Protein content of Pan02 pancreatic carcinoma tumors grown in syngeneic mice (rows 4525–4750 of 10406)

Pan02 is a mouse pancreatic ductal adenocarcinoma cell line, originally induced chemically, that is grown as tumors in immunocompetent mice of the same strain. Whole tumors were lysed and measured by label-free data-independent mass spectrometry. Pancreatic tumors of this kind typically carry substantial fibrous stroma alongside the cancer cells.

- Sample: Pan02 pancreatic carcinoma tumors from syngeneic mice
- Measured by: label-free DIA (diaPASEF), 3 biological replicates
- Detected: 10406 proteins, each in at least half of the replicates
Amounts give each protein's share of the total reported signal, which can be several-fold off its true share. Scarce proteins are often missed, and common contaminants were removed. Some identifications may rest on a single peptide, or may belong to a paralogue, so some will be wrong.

- Protein YIF1A (Yif1a) [Q91XB7] | 18 ppm
- Early activation antigen CD69 (Cd69) [P37217] | 18 ppm
- Protein Churchill (Churc1) [Q6DG52] | 18 ppm
- Transmembrane protein 120A (Tmem120a) [Q8C1E7] | 18 ppm
- Formylglycine-generating enzyme (Sumf1) [Q8R0F3] | 18 ppm
- Calmegin (Clgn) [P52194] | 18 ppm
- Opioid growth factor receptor (Ogfr) [Q99PG2] | 18 ppm
- DNA primase small subunit (Prim1) [P20664] | 18 ppm
- Serine/threonine-protein phosphatase 6 regulatory ankyrin repeat subunit B (Ankrd44) [B2RXR6] | 18 ppm
- Deoxyhypusine hydroxylase (Dohh) [Q99LN9] | 18 ppm
- Polynucleotide 5'-hydroxyl-kinase NOL9 (Nol9) [Q3TZX8] | 18 ppm
- Insulin receptor (Insr) [P15208] | 18 ppm
- RNA 3'-terminal phosphate cyclase-like protein (Rcl1) [Q9JJT0] | 18 ppm
- Eukaryotic translation initiation factor 4E type 2 (Eif4e2) [Q8BMB3] | 18 ppm
- Histone-lysine N-methyltransferase EHMT2 (Ehmt2) [Q9Z148] | 18 ppm
- HEAT repeat-containing protein 5B (Heatr5b) [Q8C547] | 18 ppm
- Transcription elongation factor A N-terminal and central domain-containing protein (Tceanc) [Q3US16] | 18 ppm
- Dolichyl-diphosphooligosaccharide--protein glycosyltransferase subunit TUSC3 (Tusc3) [Q8BTV1] | 18 ppm
- Polypeptide N-acetylgalactosaminyltransferase 4 (Galnt4) [O08832] | 18 ppm
- Rab proteins geranylgeranyltransferase component A 1 (Chm) [Q9QXG2] | 18 ppm
- Intermembrane lipid transfer protein VPS13A (Vps13a) [Q5H8C4] | 18 ppm
- Selenocysteine lyase (Scly) [Q9JLI6] | 18 ppm
- TBC1 domain family member 10A (Tbc1d10a) [P58802] | 18 ppm
- FYVE and coiled-coil domain-containing protein 1 (Fyco1) [Q8VDC1] | 18 ppm
- GPI alpha-1,2-mannosyltransferase 3 (Pigb) [Q9JJQ0] | 18 ppm
- Collagen alpha-1(XI) chain (Col11a1) [Q61245] | 18 ppm
- Peroxisomal trans-2-enoyl-CoA reductase (Pecr) [Q99MZ7] | 18 ppm
- YLP motif-containing protein 1 (Ylpm1) [Q9R0I7] | 18 ppm
- Platelet endothelial cell adhesion molecule (Pecam1) [Q08481] | 18 ppm
- TBC1 domain family member 4 (Tbc1d4) [Q8BYJ6] | 18 ppm
- E3 ubiquitin-protein ligase TRIM33 (Trim33) [Q99PP7] | 18 ppm
- Spermatogenesis-defective protein 39 homolog (Vipas39) [Q8BGQ1] | 18 ppm
- Pre-mRNA-processing factor 39 (Prpf39) [Q8K2Z2] | 18 ppm
- Methyl-CpG-binding protein 2 (Mecp2) [Q9Z2D6] | 18 ppm
- Partitioning defective 3 homolog (Pard3) [Q99NH2] | 18 ppm
- 6-pyruvoyl tetrahydrobiopterin synthase (Pts) [Q9R1Z7] | 18 ppm
- Retinoic acid early-inducible protein 1-epsilon (Raet1e) [Q9CZQ6] | 18 ppm
- Kinesin light chain 2 (Klc2) [O88448] | 18 ppm
- Tetraspanin-6 (Tspan6) [O70401] | 18 ppm
- Pre-mRNA-splicing regulator WTAP (Wtap) [Q9ER69] | 18 ppm
- CCR4-NOT transcription complex subunit 11 (Cnot11) [Q9CWN7] | 18 ppm
- Transient receptor potential cation channel subfamily V member 2 (Trpv2) [Q9WTR1] | 18 ppm
- Carbohydrate sulfotransferase 14 (Chst14) [Q80V53] | 18 ppm
- E3 ubiquitin-protein ligase RNF123 (Rnf123) [Q5XPI3] | 18 ppm
- DmX-like protein 1 (Dmxl1) [Q6PNC0] | 18 ppm
- Uroporphyrinogen-III synthase (Uros) [P51163] | 18 ppm
- RAB7A-interacting MON1-CCZ1 complex subunit 1 (Rimoc1) [Q8BR90] | 18 ppm
- Interleukin-1 receptor antagonist protein (Il1rn) [P25085] | 18 ppm
- Bublin coiled-coil protein (Bbln) [P58686] | 18 ppm
- Protein cereblon (Crbn) [Q8C7D2] | 18 ppm
- Replication protein A 32 kDa subunit (Rpa2) [Q62193] | 18 ppm
- Iron-sulfur cluster transfer protein NUBPL (Nubpl) [Q9CWD8] | 18 ppm
- Protein ITPRID2 (Itprid2) [Q922B9] | 18 ppm
- ELMO domain-containing protein 2 (Elmod2) [Q8BGF6] | 18 ppm
- Serine/threonine-protein kinase VRK3 (Vrk3) [Q8K3G5] | 18 ppm
- Biogenesis of lysosome-related organelles complex 1 subunit 5 (Bloc1s5) [Q8R015] | 18 ppm
- Atlastin-1 (Atl1) [Q8BH66] | 18 ppm
- Integrator complex subunit 9 (Ints9) [Q8K114] | 18 ppm
- LIM domain-containing protein 1 (Limd1) [Q9QXD8] | 18 ppm
- Epsilon-sarcoglycan (Sgce) [O70258] | 18 ppm
- NAD kinase 2, mitochondrial (Nadk2) [Q8C5H8] | 18 ppm
- Branched-chain alpha-ketoacid dehydrogenase kinase (Bckdk) [O55028] | 18 ppm
- Deoxyribonuclease TATDN1 (Tatdn1) [Q6P8M1] | 18 ppm
- Retinal-specific phospholipid-transporting ATPase ABCA4 (Abca4) [O35600] | 18 ppm
- Chloride channel CLIC-like protein 1 (Clcc1) [Q99LI2] | 18 ppm
- Nonsense-mediated mRNA decay factor SMG8 (Smg8) [Q8VE18] | 18 ppm
- Zinc finger BED domain-containing protein 6 (Zbed6) [D2EAC2] | 18 ppm
- Embigin (Emb) [P21995] | 17 ppm
- Transforming growth factor beta regulator 1 (Tbrg1) [Q3UB74] | 17 ppm
- Echinoderm microtubule-associated protein-like 3 (Eml3) [Q8VC03] | 17 ppm
- Transcription factor ETV6 (Etv6) [P97360] | 17 ppm
- Rho GTPase-activating protein 5 (Arhgap5) [P97393] | 17 ppm
- Golgi SNAP receptor complex member 1 (Gosr1) [O88630] | 17 ppm
- Cholinephosphotransferase 1 (Chpt1) [Q8C025] | 17 ppm
- F-box/WD repeat-containing protein 8 (Fbxw8) [Q8BIA4] | 17 ppm
- CMP-N-acetylneuraminate-beta-galactosamide-alpha-2,3-sialyltransferase 2 (St3gal2) [Q11204] | 17 ppm
- BMP-2-inducible protein kinase (Bmp2k) [Q91Z96] | 17 ppm
- Multiple coagulation factor deficiency protein 2 homolog (Mcfd2) [Q8K5B2] | 17 ppm
- Complement component C8 beta chain (C8b) [Q8BH35] | 17 ppm
- ER degradation-enhancing alpha-mannosidase-like protein 3 (Edem3) [Q2HXL6] | 17 ppm
- Protein canopy homolog 3 (Cnpy3) [Q9DAU1] | 17 ppm
- Tripartite motif-containing protein 72 (Trim72) [Q1XH17] | 17 ppm
- tRNA (adenine(58)-N(1))-methyltransferase non-catalytic subunit TRM6 (Trmt6) [Q8CE96] | 17 ppm
- Chromatin target of PRMT1 protein (Chtop) [Q9CY57] | 17 ppm
- Integrator complex subunit 5 (Ints5) [Q8CHT3] | 17 ppm
- Sperm motility kinase X (Q8C0X8) | 17 ppm
- 1-phosphatidylinositol 4,5-bisphosphate phosphodiesterase eta-1 (Plch1) [Q4KWH5] | 17 ppm
- Bifunctional UDP-N-acetylglucosamine 2-epimerase/N-acetylmannosamine kinase (Gne) [Q91WG8] | 17 ppm
- Complement C1s-1 subcomponent (C1s1) [Q8CG14] | 17 ppm
- Protein CREG1 (Creg1) [O88668] | 17 ppm
- Cyclin-dependent kinase 7 (Cdk7) [Q03147] | 17 ppm
- PIH1 domain-containing protein 1 (Pih1d1) [Q9CQJ2] | 17 ppm
- Chitobiosyldiphosphodolichol beta-mannosyltransferase (Alg1) [Q921Q3] | 17 ppm
- Ferric-chelate reductase 1 (FRRS1) [Q8K385] | 17 ppm
- Vacuolar protein sorting-associated protein 33B (Vps33b) [P59016] | 17 ppm
- Leucine-rich repeat-containing protein 20 (Lrrc20) [Q8CI70] | 17 ppm
- Lysophospholipid acyltransferase LPCAT4 (Lpcat4) [Q6NVG1] | 17 ppm
- Large ribosomal subunit protein uL10m (Mrpl10) [Q3TBW2] | 17 ppm
- Ubiquitin-conjugating enzyme E2 J1 (Ube2j1) [Q9JJZ4] | 17 ppm
- Leucine-rich repeat transmembrane neuronal protein 2 (Lrrtm2) [Q8BGA3] | 17 ppm
- Proliferation marker protein Ki-67 (Mki67) [E9PVX6] | 17 ppm
- NADH-ubiquinone oxidoreductase chain 2 (mt-Nd2) [P03893] | 17 ppm
- Thymidylate synthase (Tyms) [P07607] | 17 ppm
- Volume-regulated anion channel subunit LRRC8D (Lrrc8d) [Q8BGR2] | 17 ppm
- Transforming growth factor beta-3 proprotein (Tgfb3) [P17125] | 17 ppm
- Acyl-CoA dehydrogenase family member 11 (Acad11) [Q80XL6] | 17 ppm
- Ribosomal protein S6 kinase beta-1 (Rps6kb1) [Q8BSK8] | 17 ppm
- Ribonuclease H2 subunit A (Rnaseh2a) [Q9CWY8] | 17 ppm
- 1-phosphatidylinositol 3-phosphate 5-kinase (Pikfyve) [Q9Z1T6] | 17 ppm
- Dysbindin (Dtnbp1) [Q91WZ8] | 17 ppm
- Fumarylacetoacetase (Fah) [P35505] | 17 ppm
- Mitochondrial inner membrane m-AAA protease component paraplegin (Spg7) [Q3ULF4] | 17 ppm
- Ras-related protein Rab-7L1 (Rab29) [Q91YQ1] | 17 ppm
- Rho-related GTP-binding protein RhoE (Rnd3) [P61588] | 17 ppm
- Large ribosomal subunit protein uL30m (Mrpl30) [Q9D7N6] | 17 ppm
- IQ motif and SEC7 domain-containing protein 2 (Iqsec2) [Q5DU25] | 17 ppm
- Cilia- and flagella-associated protein 58 (Cfap58) [B2RW38] | 17 ppm
- Guanine nucleotide-binding protein subunit alpha-14 (Gna14) [P30677] | 17 ppm
- DnaJ homolog subfamily C member 25 (Dnajc25) [A2ALW5] | 17 ppm
- ADP-ribosylation factor GTPase-activating protein 3 (Arfgap3) [Q9D8S3] | 17 ppm
- Coiled-coil domain-containing protein 186 (Ccdc186) [Q8C9S4] | 17 ppm
- Gamma-secretase subunit APH-1A (Aph1a) [Q8BVF7] | 17 ppm
- Integrator complex assembly factor BRAT1 (Brat1) [Q8C3R1] | 17 ppm
- Swi5-dependent recombination DNA repair protein 1 homolog (Sfr1) [Q8BP27] | 17 ppm
- Adrenodoxin, mitochondrial (Fdx1) [P46656] | 17 ppm
- Kinetochore-associated protein 1 (Kntc1) [Q8C3Y4] | 17 ppm
- DnaJ homolog subfamily C member 5 (Dnajc5) [P60904] | 17 ppm
- Mitochondrial outer membrane protein SLC25A46 (Slc25a46) [Q9CQS4] | 17 ppm
- Coiled-coil domain-containing protein 124 (Ccdc124) [Q9D8X2] | 17 ppm
- Ubiquitin-conjugating enzyme E2 G1 (Ube2g1) [P62254] | 17 ppm
- Protein yippee-like 5 (Ypel5) [P62700] | 17 ppm
- Germinal-center associated nuclear protein (Mcm3ap) [Q9WUU9] | 17 ppm
- Transcription initiation factor IIA subunit 2 (Gtf2a2) [Q80ZM7] | 17 ppm
- Mediator of RNA polymerase II transcription subunit 16 (Med16) [Q6PGF3] | 17 ppm
- Ribonuclease P protein subunit p20 (Pop7) [Q9DCH2] | 17 ppm
- Protein-L-histidine N-pros-methyltransferase (Mettl9) [Q9EPL4] | 17 ppm
- Sorbin and SH3 domain-containing protein 1 (Sorbs1) [Q62417] | 17 ppm
- Complex I assembly factor TMEM126B, mitochondrial (Tmem126b) [Q9D1R1] | 17 ppm
- Selenoprotein K (Selenok) [Q9JLJ1] | 17 ppm
- Rab-like protein 6 (Rabl6) [Q5U3K5] | 17 ppm
- Solute carrier family 41 member 3 (Slc41a3) [Q921R8] | 17 ppm
- EKC/KEOPS complex subunit Tp53rkb (Tp53rkb) [Q99PW4] | 17 ppm
- Transmembrane anterior posterior transformation protein 1 (Tapt1) [Q4VBD2] | 17 ppm
- Leukosialin (Spn) [P15702] | 17 ppm
- Zinc finger protein 330 (Znf330) [Q922H9] | 17 ppm
- BRCA2 and CDKN1A-interacting protein (Bccip) [Q9CWI3] | 17 ppm
- U6 snRNA-associated Sm-like protein LSm5 (Lsm5) [P62322] | 17 ppm
- DNA-directed RNA polymerase I subunit RPA43 (Polr1f) [Q78WZ7] | 17 ppm
- DDB1- and CUL4-associated factor 13 (Dcaf13) [Q6PAC3] | 17 ppm
- Trafficking protein particle complex subunit 13 (Trappc13) [Q3TIR1] | 17 ppm
- WD repeat and HMG-box DNA-binding protein 1 (Wdhd1) [P59328] | 17 ppm
- Mitochondrial import receptor subunit TOM40B (Tomm40l) [Q9CZR3] | 17 ppm
- Heat shock protein beta-8 (Hspb8) [Q9JK92] | 17 ppm
- Histone-lysine N-methyltransferase Smyd1 (Smyd1) [P97443] | 17 ppm
- Androgen-induced gene 1 protein (Aig1) [Q9D8B1] | 17 ppm
- DNA polymerase beta (Polb) [Q8K409] | 17 ppm
- Endoplasmic reticulum-Golgi intermediate compartment protein 2 (Ergic2) [Q9CR89] | 17 ppm
- Sorting nexin-8 (Snx8) [Q8CFD4] | 17 ppm
- Plexin domain-containing protein 2 (Plxdc2) [Q9DC11] | 17 ppm
- Ubiquinone biosynthesis monooxygenase COQ6, mitochondrial (Coq6) [Q8R1S0] | 17 ppm
- Small ribosomal subunit protein mS33 (Mrps33) [Q9D2R8] | 17 ppm
- MARCKS-related protein (Marcksl1) [P28667] | 17 ppm
- Ribonuclease P protein subunit p29 (Pop4) [Q9CR08] | 17 ppm
- Carbonic anhydrase 5B, mitochondrial (Ca5b) [Q9QZA0] | 17 ppm
- Pirin (Pir) [Q9D711] | 17 ppm
- Transforming growth factor beta-1 proprotein (Tgfb1) [P04202] | 17 ppm
- Mitogen-activated protein kinase kinase kinase kinase 5 (Map4k5) [Q8BPM2] | 17 ppm
- Piezo-type mechanosensitive ion channel component 1 (Piezo1) [E2JF22] | 17 ppm
- Band 4.1-like protein 1 (Epb41l1) [Q9Z2H5] | 17 ppm
- Sodium/nucleoside cotransporter 2 (Slc28a2) [O88627] | 17 ppm
- PALM2-AKAP2 fusion protein (Pakap) [O54931] | 17 ppm
- Integrator complex subunit 8 (Ints8) [Q80V86] | 17 ppm
- Metalloproteinase inhibitor 1 (Timp1) [P12032] | 17 ppm
- Syndetin (Vps50) [Q8CI71] | 17 ppm
- Vesicle transport through interaction with t-SNAREs homolog 1A (Vti1a) [O89116] | 17 ppm
- R3H and coiled-coil domain-containing protein 1 (R3hcc1) [Q8BSI6] | 17 ppm
- Dipeptidase 1 (Dpep1) [P31428] | 17 ppm
- Probable thioesterase PNKD (Pnkd) [Q69ZP3] | 17 ppm
- NADPH-dependent 3-demethoxyubiquinone 3-hydroxylase, mitochondrial (Coq7) [P97478] | 17 ppm
- Lysine-specific demethylase 2A (Kdm2a) [P59997] | 17 ppm
- Alpha-ketoglutarate-dependent dioxygenase alkB homolog 3 (Alkbh3) [Q8K1E6] | 17 ppm
- Shootin-1 (Shtn1) [Q8K2Q9] | 17 ppm
- E3 ubiquitin-protein ligase TRIM32 (Trim32) [Q8CH72] | 17 ppm
- ORM1-like protein 3 (Ormdl3) [Q9CPZ6] | 16 ppm
- DNA mismatch repair protein Msh2 (Msh2) [P43247] | 16 ppm
- UDP-glucose 4-epimerase (Gale) [Q8R059] | 16 ppm
- Proton-activated chloride channel (Pacc1) [Q9D771] | 16 ppm
- Ribosome-recycling factor, mitochondrial (Mrrf) [Q9D6S7] | 16 ppm
- Protein YIF1B (Yif1b) [Q9CX30] | 16 ppm
- Kelch domain-containing protein 4 (Klhdc4) [Q921I2] | 16 ppm
- Rho GTPase-activating protein 30 (Arhgap30) [Q640N3] | 16 ppm
- MHC class II regulatory factor RFX1 (Rfx1) [P48377] | 16 ppm
- 3 beta-hydroxysteroid dehydrogenase type 7 (Hsd3b7) [Q9EQC1] | 16 ppm
- Dedicator of cytokinesis protein 6 (Dock6) [Q8VDR9] | 16 ppm
- ATP-binding cassette sub-family C member 2 (Abcc2) [Q8VI47] | 16 ppm
- Interferon-inducible protein AIM2 (Aim2) [Q91VJ1] | 16 ppm
- Ubiquitin carboxyl-terminal hydrolase 46 (Usp46) [P62069] | 16 ppm
- Scavenger receptor class B member 1 (Scarb1) [Q61009] | 16 ppm
- Pre-mRNA 3'-end-processing factor FIP1 (Fip1l1) [Q9D824] | 16 ppm
- N-acetylglucosamine-1-phosphodiester alpha-N-acetylglucosaminidase (Nagpa) [Q8BJ48] | 16 ppm
- Ubiquitin-associated protein 2-like (Ubap2l) [Q80X50] | 16 ppm
- [Pyruvate dehydrogenase [acetyl-transferring]]-phosphatase 1, mitochondrial (Pdp1) [Q3UV70] | 16 ppm
- Rho family-interacting cell polarization regulator 1 (Ripor1) [Q68FE6] | 16 ppm
- Rho GTPase-activating protein 18 (Arhgap18) [Q8K0Q5] | 16 ppm
- Conserved oligomeric Golgi complex subunit 8 (Cog8) [Q9JJA2] | 16 ppm
- Tripartite motif-containing protein 14 (Trim14) [Q8BVW3] | 16 ppm
- Zinc finger MIZ domain-containing protein 1 (Zmiz1) [Q6P1E1] | 16 ppm
- Peroxisomal membrane protein PEX16 (Pex16) [Q91XC9] | 16 ppm
- Integrin alpha-1 (Itga1) [Q3V3R4] | 16 ppm
- Dedicator of cytokinesis protein 5 (Dock5) [B2RY04] | 16 ppm
- Protein-arginine deiminase type-4 (Padi4) [Q9Z183] | 16 ppm
- GDP-Man:Man(3)GlcNAc(2)-PP-Dol alpha-1,2-mannosyltransferase (Alg11) [Q3TZM9] | 16 ppm
- Lymphocyte antigen 86 (Ly86) [O88188] | 16 ppm
- WD repeat-containing protein 7 (Wdr7) [Q920I9] | 16 ppm
- Neurofilament medium polypeptide (Nefm) [P08553] | 16 ppm
- Inosine-5'-monophosphate dehydrogenase 1 (Impdh1) [P50096] | 16 ppm
- Mitochondrial import inner membrane translocase subunit Tim21 (Timm21) [Q8CCM6] | 16 ppm
- Queuine tRNA-ribosyltransferase accessory subunit 2 (Qtrt2) [B8ZXI1] | 16 ppm
- Schlafen family member 1 (Slfn1) [Q9Z0I7] | 16 ppm
- Lipopolysaccharide-induced tumor necrosis factor-alpha factor homolog (Litaf) [Q9JLJ0] | 16 ppm
- Dedicator of cytokinesis protein 4 (Dock4) [P59764] | 16 ppm
- Lysoplasmalogenase TMEM86A (Tmem86a) [Q9D8N3] | 16 ppm
- IQ motif and SEC7 domain-containing protein 1 (Iqsec1) [Q8R0S2] | 16 ppm
- Tubulin beta-3 chain (Tubb3) [Q9ERD7] | 16 ppm
- Integrator complex subunit 3 (Ints3) [Q7TPD0] | 16 ppm
- Anaphase-promoting complex subunit 7 (Anapc7) [Q9WVM3] | 16 ppm